## PE 16:0_22:4

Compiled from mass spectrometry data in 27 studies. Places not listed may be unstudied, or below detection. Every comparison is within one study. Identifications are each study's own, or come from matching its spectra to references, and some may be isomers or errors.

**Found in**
- blood plasma (Homo sapiens) | 3 studies
- MDA-MB-231 cells (Homo sapiens) | 2 studies
- bone marrow-derived macrophages (Mus musculus) | 2 studies
- basal ganglia (Mus musculus) | 2 studies
- cerebellum (Mus musculus) | 2 studies
- cerebral cortex (Mus musculus) | 2 studies
- hippocampus (Mus musculus) | 2 studies
- hypothalamus (Mus musculus) | 2 studies
- medulla (Mus musculus) | 2 studies
- midbrain (Mus musculus) | 2 studies
- olfactory bulb (Mus musculus) | 2 studies
- pons (Mus musculus) | 2 studies
- thalamus (Mus musculus) | 2 studies
- dried blood spots (Homo sapiens) | 1 study
- blood serum (Homo sapiens) | 1 study
- tongue (Homo sapiens) | 1 study
- dedifferentiated liposarcoma cells (Homo sapiens) | 1 study
- subcutaneous adipose tissue (Homo sapiens) | 1 study
- visceral adipose tissue (Homo sapiens) | 1 study
- aortic valve (Homo sapiens) | 1 study
- U2OS cells (Homo sapiens) | 1 study
- MCF-7 cells (Homo sapiens) | 1 study
- T-47D cells (Homo sapiens) | 1 study
- A549 cells (Homo sapiens) | 1 study
- MIA PaCa-2 cells (Homo sapiens) | 1 study
- liver (Macaca fascicularis) | 1 study
- blood serum (Macaca fascicularis) | 1 study
- hepatic portal vein serum (Macaca fascicularis) | 1 study
- brain (Mesocricetus auratus) | 1 study
- brain (Mus musculus) | 1 study
- testis (Mus musculus) | 1 study
- liver (Mus musculus) | 1 study
- embryonic fibroblasts (Mus musculus) | 1 study
- KPC cells (Mus musculus) | 1 study
- tumor allograft (Mus musculus) | 1 study
- white adipose tissue (Mus musculus) | 1 study
- spleen (Myotis lucifugus) | 1 study
- spleen (Myotis lucifugus with Pseudogymnoascus destructans) | 1 study
- white adipose tissue (Myotis lucifugus) | 1 study
- heart (Rattus norvegicus) | 1 study
- kidney (Rattus norvegicus) | 1 study
- lung (Rattus norvegicus) | 1 study
- white adipose tissue (Rattus norvegicus) | 1 study

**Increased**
- serum from older men | diabetes vs non-diabetic controls | 2.1-fold (n=5)
- bone marrow-derived macrophages from male C57BL/6J mice | acetylated LDL preload vs untreated | 3.1-fold (n=4)
- bone marrow-derived macrophages from male C57BL/6J mice | TLR2 ligand (48 h) vs untreated | 2.5-fold (n=4)
- bone marrow-derived macrophages from male C57BL/6J mice | TLR3 ligand (48 h) vs untreated | 1.9-fold (n=4)
- bone marrow-derived macrophages from male C57BL/6J mice | TLR4 ligand (48 h) vs untreated | 1.9-fold (n=4); this study has 3 more such comparisons
- bone marrow-derived macrophages differentiated in culture from C57BL/6J mice | TLR2 ligand (24 h) vs untreated | 1.7-fold (n=4)
- bone marrow-derived macrophages differentiated in culture from C57BL/6J mice | TLR7 ligand (24 h) vs untreated | 2.2-fold (n=4)
- bone marrow-derived macrophages differentiated in culture from C57BL/6J mice | TLR9 ligand (24 h) vs untreated | 1.9-fold (n=4)
- bone marrow-derived macrophages differentiated in culture from C57BL/6J mice | TLR2 ligand (48 h) vs untreated | 2.7-fold (n=4); this study has 3 more such comparisons
- bone marrow-derived macrophages from C57BL/6J mice | TLR2 ligand (48 h) vs untreated, wild type | 2.7-fold (n=4)
- bone marrow-derived macrophages from C57BL/6J mice | TLR4 ligand (48 h) vs untreated, wild type | 2.7-fold (n=4)
- bone marrow-derived macrophages from C57BL/6J mice | TLR2 ligand (48 h) vs untreated, TRIF knockout | 2.8-fold (n=4)
- bone marrow-derived macrophages from C57BL/6J mice | TLR3 ligand (48 h) vs untreated, TRIF knockout | 3.4-fold (n=4)
- bone marrow-derived macrophages from C57BL/6J mice | TLR4 ligand (48 h) vs untreated, TRIF knockout | 2.4-fold (n=3)
- bone marrow-derived macrophages from C57BL/6J mice | TLR2 ligand (48 h) vs untreated | 2.3-fold (n=4)
- bone marrow-derived macrophages from C57BL/6J mice | TLR4 ligand (48 h) vs untreated | 3-fold (n=4)
- bone marrow-derived macrophages from C57BL/6J mice | TLR7 ligand (48 h) vs untreated | 2.5-fold (n=4)
- bone marrow-derived macrophages from C57BL/6J mice | TLR9 ligand (48 h) vs untreated | 2.1-fold (n=4)
- bone marrow-derived macrophages from C57BL/6J mice | TLR4 ligand (48 h) vs untreated, in MyD88 knockout | 3.2-fold (n=4)
- bone marrow-derived macrophages from C57BL/6J mice, wild-type | interferon-beta vs untreated | 2.2-fold (n=4)
- bone marrow-derived macrophages from C57BL/6J mice, wild-type | interferon-gamma vs untreated | 1.6-fold (n=4)
- bone marrow-derived macrophages from C57BL/6J mice, wild-type | TLR3 ligand vs untreated | 1.8-fold (n=4)
- bone marrow-derived macrophages from C57BL/6J mice, wild-type | TLR4 ligand vs untreated | 3.1-fold (n=4); this study has 4 more such comparisons
- bone marrow-derived macrophages from mice | LPS plus IFNγ vs untreated | 1.7-fold (n=4)
- human T-47D breast cancer cells | giredestrant (1 nM, 7 days) vs DMSO | 1.6-fold (n=4)
- human T-47D breast cancer cells | palbociclib (200 nM, 7 days) vs DMSO | 1.9-fold (n=4)
- human T-47D breast cancer cells | giredestrant plus palbociclib (7 days) vs DMSO | 2.4-fold (n=4)
- tongue epithelial tissue of oral cancer patients | oral squamous cell carcinoma vs healthy contralateral tongue tissue | 2.3-fold (n=10)

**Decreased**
- peripheral blood serum of aged male cynomolgus macaques | high-fat high-sugar diet vs chow diet control | 11-fold (n=3)
- bone marrow-derived macrophages from male C57BL/6J mice | TLR4 ligand (48 h) vs no ligand, both preloaded with acetylated LDL | 1.8-fold (n=4)
- brain of 8-10 week old male C57BL/6J mice | Fads2 knockout vs wild type | 2-fold (n=3)
- cerebellum of male and female C57BL/6NCrl mice | 16 weeks vs 3 weeks old | 1.5-fold (n=16)
- testis of 8-10 week old male C57BL/6J mice | Fads2 knockout vs wild type | 1.6-fold (n=3)

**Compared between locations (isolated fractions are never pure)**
- Mus musculus | cerebellum vs cerebral cortex, both 16 weeks old | 3.2-fold lower (n=16)
- Homo sapiens | visceral vs subcutaneous adipose tissue, obese | quantified only in VAT obese (n=6)